**rpmA (Large ribosomal subunit protein bL27) in Escherichia coli**

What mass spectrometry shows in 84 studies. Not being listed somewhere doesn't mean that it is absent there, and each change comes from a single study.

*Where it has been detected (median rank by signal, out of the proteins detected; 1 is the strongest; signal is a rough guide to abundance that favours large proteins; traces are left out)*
  cultured cells (Escherichia coli with Escherichia phage hildybeyeler): #110 of 2400 (1 study)
  cultured cells (Escherichia coli with Escherichia virus T7): #150 of 2700 (1 study)
  biofilm: #220 of 2100 (2 studies, 140 to 290)
  cultured cells: #220 of 1600 (67 studies, middle half 140 to 340)
  cultured cells (Escherichia coli with Eggerthella lenta): #210 of 1300 (1 study)
  cultured cells (Escherichia coli with Piromyces finnis): #250 of 1600 (1 study)
  adhered cells: #360 of 1000 (1 study)
  SNU-C5 cells (Homo sapiens with Escherichia coli): #4100 of 9100 (1 study)

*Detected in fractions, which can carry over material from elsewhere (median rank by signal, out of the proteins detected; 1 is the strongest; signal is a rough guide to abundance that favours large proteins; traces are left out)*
  cultured cells, 50S ribosomal subunits: #28 of 560 (1 study)
  cultured cells, 50S ribosomal particles: #35 of 860 (1 study)
  cultured cells, soluble high molecular weight fraction: #57 of 1800 (1 study)
  cultured cells, soluble fraction: #84 of 2100 (1 study)
  cultured cells, 40S particles: #72 of 1000 (1 study)
  cultured cells, ribosomes: #54 of 460 (2 studies, 42 to 65)
  cultured cells, extracellular vesicles: #90 of 750 (1 study)
  cultured cells, OOPS interphase: #150 of 1100 (1 study)
  cultured cells, Tris/SDS-soluble fraction: #150 of 650 (1 study)
  cultured cells, insoluble fraction: #280 of 1900 (3 studies, 160 to 430)
  cultured cells, Tris/Triton X-100-soluble fraction: #200 of 820 (1 study)
  cultured cells, membrane vesicles, gradient fraction 10: #240 of 1100 (1 study)
  cultured cells, Tris-soluble fraction: #230 of 830 (1 study)
  cultured cells, membranes: #320 of 1600 (2 studies, 180 to 470)
  cultured cells, membrane vesicles: #320 of 1500 (1 study)
  cultured cells, membrane vesicles, gradient fraction 8: #380 of 2000 (1 study)
  cultured cells, membrane vesicles, gradient fraction 11: #390 of 1900 (1 study)
  cultured cells, membrane vesicles, gradient fraction 7: #450 of 2000 (1 study)
  cultured cells, membrane vesicles, gradient fraction 6: #500 of 2000 (1 study)
  cultured cells, protein aggregates: #550 of 2400 (1 study)
  cultured cells, membrane vesicles, gradient fraction 5: #540 of 2000 (1 study)

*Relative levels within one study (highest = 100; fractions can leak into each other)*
  fractions of cultured cells: membrane vesicles, gradient fraction 8 100, membrane vesicles, gradient fraction 10 96, membrane vesicles 94, membrane vesicles, gradient fraction 11 91, down to membrane vesicles, gradient fraction 3 43
  fractions of cultured cells: Tris/SDS-soluble fraction 100, Tris/Triton X-100-soluble fraction 76, Tris-soluble fraction 42

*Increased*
  soft HA gel (44 Pa) vs stiffer HA gel (2 kPa) [Escherichia coli K-12 cells adhered for 3 h to hyaluronic acid hydrogels]: 4.5-fold (n=3)
  5x rnpA49 amplification vs rnpA49 parent, both at 40 C [Escherichia coli K-12 MG1655 cultures]: 1.4-fold (n=2)
  corramycin (0.125x MIC) vs DMSO [Escherichia coli ATCC 25922 cells grown in LB to early stationary phase]: 1.6-fold (n=4)
  lyophilized vs flash-frozen cell pellets before bead-beating [cultured Escherichia coli K-12 MG1655 cells grown in LB broth]: 3.6-fold (n=5)
  EPEC-0 infection (2 h) vs uninfected [human SNU-C5 colorectal cancer cells]: 15-fold (n=2)
  EPEC-1 infection (2 h) vs uninfected [human SNU-C5 colorectal cancer cells]: 82-fold (n=2)
  EPEC-2 infection (2 h) vs uninfected [human SNU-C5 colorectal cancer cells]: 67-fold (n=2)
  EPEC-1 TirAA infection (2 h) vs uninfected [human SNU-C5 colorectal cancer cells]: 98-fold (n=2)

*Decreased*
  periplasmic hGH production (DsbA signal peptide) vs empty vector [Escherichia coli W3110 Δrha cells carrying a rhamnose-inducible expression vector, grown in LB]: 4.5-fold (n=3)
  periplasmic hGH production (OmpA signal peptide) vs empty vector [Escherichia coli W3110 Δrha cells carrying a rhamnose-inducible expression vector, grown in LB]: 6.8-fold (n=3)
  40S particles vs 50S particles, both in rneΔMTS strain [40S particles from sucrose gradients of Escherichia coli K-12 cells vs 50S ribosomal particles from sucrose gradients of Escherichia coli K-12 cells]: 5.4-fold (n=4)
  exponential phase vs lag phase [OOPS interphase (protein-RNA adducts) from UV-cross-linked Escherichia coli K-12 DH5α cells grown in M9LB medium]: 1.5-fold (n=3)
  early stationary phase vs exponential phase [OOPS interphase (protein-RNA adducts) from UV-cross-linked Escherichia coli K-12 DH5α cells grown in M9LB medium]: 1.5-fold (n=3)
  tusA deletion vs wild type [Escherichia coli BW25113 cells grown anaerobically in LB with nitrate]: 2-fold (n=3)
  mnmA deletion vs wild type [Escherichia coli BW25113 cells grown anaerobically in LB with nitrate]: 1.9-fold (n=3)
  K4M-derived strains (cnFDH) vs K4e parent (psFDH), during mevalonate production [formatotrophic engineered Escherichia coli strains carrying a mevalonate pathway plasmid, grown on formate and glucose]: 2.1-fold (n=4)
  K4M* strain vs K4e parental strain, during mevalonate production [engineered formatotrophic Escherichia coli K4 strains carrying the mevalonate pathway plasmid]: 2.2-fold (n=4)
  evolved K4Me1 vs K4e parental strain, during mevalonate production [engineered formatotrophic Escherichia coli K4 strains carrying the mevalonate pathway plasmid]: 1.6-fold (n=4)
  evolved K4Me2 vs K4e parental strain, during mevalonate production [engineered formatotrophic Escherichia coli K4 strains carrying the mevalonate pathway plasmid]: 2.2-fold (n=4)
  K4M* strain vs K4e parental strain [engineered formatotrophic Escherichia coli K4 strains]: 1.9-fold (n=3); this study has 2 more such comparisons
  strain LY177 vs strain BW25113, both in glucose [Escherichia coli cells grown in M9 minimal medium]: 1.5-fold (n=3)
  tolC ybjP double deletion vs wild type, stationary phase [Escherichia coli BW25113 cells grown in Mueller Hinton broth, stationary phase]: 2.6-fold (n=3)
  Resc4 expression vs natural metC expression [soluble fraction of E. coli delta metC cells grown in minimal medium to stationary phase]: 1.5-fold (n=3)

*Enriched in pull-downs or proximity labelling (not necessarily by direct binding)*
  DXPS-ABP 1 adduct pull-down vs biotin control [pull-downs from Escherichia coli MG1655 lysate with immobilized DXPS-ABP 1 adducts]: 3.5-fold (n=3, technical repeats)

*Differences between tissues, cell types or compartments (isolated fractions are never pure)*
  Tris/Triton X-100-soluble fraction vs Tris-soluble fraction [Escherichia coli K-12 MG1655 cells grown in LB to early stationary phase]: 2.9-fold higher (n=3)
  Tris/SDS-soluble fraction vs Tris-soluble fraction [Escherichia coli K-12 MG1655 cells grown in LB to early stationary phase]: 2.5-fold higher (n=3)
  outer membrane vesicles vs parent whole bacteria [Escherichia coli cultured cells]: 7.3-fold higher (n=3)